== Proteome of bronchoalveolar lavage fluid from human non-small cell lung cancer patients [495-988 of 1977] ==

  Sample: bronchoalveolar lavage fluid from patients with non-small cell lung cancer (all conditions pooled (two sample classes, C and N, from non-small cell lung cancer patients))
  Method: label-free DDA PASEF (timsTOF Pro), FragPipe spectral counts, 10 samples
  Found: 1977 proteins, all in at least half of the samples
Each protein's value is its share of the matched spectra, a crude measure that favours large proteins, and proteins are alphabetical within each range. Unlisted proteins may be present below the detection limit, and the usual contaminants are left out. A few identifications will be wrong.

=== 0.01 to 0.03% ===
ABCA13; ABI3BP; ABRACL; ACIN1; ACO1; ACP5; ACTR2; ACTR3; ACYP1; ADAM10; ADAM9; ADGRE5; ADGRF5; ADH1C; ADIPOQ; ADPRS; ADSS2; AGR2; AGRN; AHCY.
AIMP1; AK2; AKR1A1; AKR1B10; ALDH9A1; ALYREF; ANXA11; APCS; APOC1; APOC2; ARG1; ARHGAP18; ARPC1B; ARPC2; ARPC3; ARPC5; ARSA; ARSB; ASAH1; AZU1.
BAG3; BCAM; BCAS1; BDH2; BOLA2; C11orf54; C16orf89; C1QB; C1QC; C1S; C6orf132; C8B; CA6; CAB39; CADM1; CADM4; CALR; CAPN1; CAPNS1; CARHSP1.
CCL15; CCL18; CCN2; CD109; CD2AP; CD5L; CD9; CD93; CDC37; CDC42; CDH1; CDV3; CEACAM5; CEACAM6; CEL; CETN2; CFB; CHAD; CHI3L1; CHIT1.
CHMP4B; CIB1; CIRBP; CLTB; CLTC; CNBP; CNN2; CNPY3; COL18A1; COL1A1; COLEC12; CORO1C; CPB2; CPM; CPQ; CR1; CRIP2; CRISP2; CRK; CRKL.
CRTAC1; CRYM; CRYZ; CSF1; CSF1R; CST2; CTSA; CTSG; CTSO; CUTA; CXCL16; CYB5R2; CYRIB; CZIB; DCTN2; DEFB1; DNAJC8; DNAL1; DNASE2; DNPH1.
DPEP2; DPYSL2; DSC2; DSTN; DYNC1I2; DYNLL1; DYNLL2; EDF1; EEF1G; EFNA1; EHD1; EIF4B; EIF6; ENO2; ENOPH1; ENPP3; ENPP4; EPCAM; EPS8; EPS8L2.
ERAP1; ERICH5; ERO1A; ERP29; EWSR1; F5; FABP3; FAH; FAM107B; FAM3C; FBP2; FCGR2A; FCGR3B; FCN3; FDPS; FETUB; FGL2; FSCN1; FUCA2; FUT6.
FYB1; G6PD; GALM; GALNS; GALNT5; GALNT7; GCA; GLA; GLB1; GLIPR2; GMFB; GMFG; GNA11; GNAQ; GNB1; GNB2; GP2; GPD1; GPNMB; GPRC5A.
GPX1; GPX3; GPX4; GSS; GSTM1; GUSB; H1-10; H2BC5; H3C1; HABP2; HDGFL3; HEBP1; HINT1; HLA-C; HMGA1; HMGB3; HMGN2; HMGN5; HNRNPAB; HNRNPF.
HNRNPH1; HNRNPL; HPRT1; HSPA4; HSPE1; HSPG2; HYOU1; ICAM2; IDUA; IFI30; IFT25; IGFALS; IGFBP3; IGFBP4; IGFBP6; IGHV3-23; IGHV3-66; IGHV3-73; IGHV4-61; IGHV5-51.
IGKV1-12; IGKV1-39; IGKV1-5; IGKV2-28; IGKV3-11; IGKV3D-15; IGKV4-1; IGLL5; IGLV3-21; IGLV3-25; IGLV6-57; IL16; IL1RN; ILF3; IMPA1; ITIH3; JUP; KLK12; KRT19; KYNU.
LAMP1; LAMP2; LAP3; LRP1; LXN; LYN; LYPD3; MACROH2A1; MAN2B1; MAN2B2; MARCO; MB; MDH2; MDK; ME1; MESD; MET; MGAM; MIA; MPST.
MT2A; MTAP; MUC2; MUC4; MUC6; MVP; MYDGF; MYL12B; MYO1B; NACA; NAGA; NAGK; NAMPT; NANS; NAPSA; NCF2; NEO1; NIBAN1; NIBAN2; NIT2.
NPDC1; NPM1; NQO1; NQO2; NRP1; NSFL1C; NTM; NUCKS1; NUDC; NUDT14; NUTF2; OGFR; OSCAR; OSMR; PACSIN2; PAK2; PCNP; PCOLCE; PDAP1; PDCD5.
PDLIM5; PDXDC1; PEA15; PEBP4; PEPD; PGLS; PIK3IP1; PKIB; PLBD2; PLEK; PLS1; PLS3; PLXNB2; PNP; PODXL; PPBP; PPP1CA; PPP1R12A; PPP1R2; PPP5C.
PRCP; PRDX3; PRG4; PRKAR2A; PRNP; PROCR; PRR15; PRSS23; PSMA1; PSMA2; PSMA3; PSMA4; PSMA5; PSMB1; PSMB3; PSMB8; PSMD9; PSME2; PTGES3; PTGR1.
PTMA; PTPN12; PTPRN2; PYGL; PYM1; QDPR; RAB11FIP1; RAB14; RAB44; RAB7A; RAC2; RAN; RANBP1; RAP1B; RBMX; RCC2; RETN; RHOA; RNASE3; RNPEP.
RPIA; RPL30; RPL38; RPS11; RPS12; RPS14; RPS20; RPS3; RPS3A; RPS6; RPS8; RSPH4A; RTN4; S100A10; S100A13; S100A2; SAA1; SAMHD1; SARNP; SASH3.
SDF4; SEPTIN9; SERBP1; SERPINA4; SERPIND1; SET; SF3B2; SFN; SHTN1; SIAE; SKP1; SLC44A4; SMAP; SMPDL3A; SNAP23; SOD2; SORD; SPARCL1; SPINK5; SPTAN1.
SSB; ST13; STEAP4; STOM; STX7; SUB1; SUMF2; SUSD2; SYNCRIP; TACSTD2; TCEAL3; TCP1; TGM2; TGOLN2; THBS1; TMA7; TMC4; TMOD3; TNC; TNFRSF14.
TNFRSF19; TNFRSF1B; TOM1; TOMM34; TPD52; TPD52L2; TPT1; TSN; TSPAN6; TSTD1; TYMP; UBC; UBE2I; UCHL1; UFC1; UFM1; UGDH; UGP2; VAPA; VASN.
VAT1; VCP; VNN1; VPS26A; VSTM2L; WAS; WASHC2A; WIPF1; XPNPEP1; YWHAE; YWHAQ; ZNF185.

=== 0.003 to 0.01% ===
ACP3; APOD; ARHGAP25; BID; BST2; C1QA; CAND1; CAPN5; CAPZA2; CCL14; CDH2; CNPY2; COL3A1; DDR1; EFNB3; EIF2S2; EVL; FUBP1; FUCA1; GORASP2; IGHV3OR16-12; IGLV1-44.
IGLV1-51; LAMTOR5; LTBP1; MZB1; NOTCH2; OLR1; PAG1; PRKAR1A; PRR4; PVR; RBBP9; RPS19; RPS27; SF3A1; SPN; STXBP2; TSG101; TWF2; TXNDC5; USO1.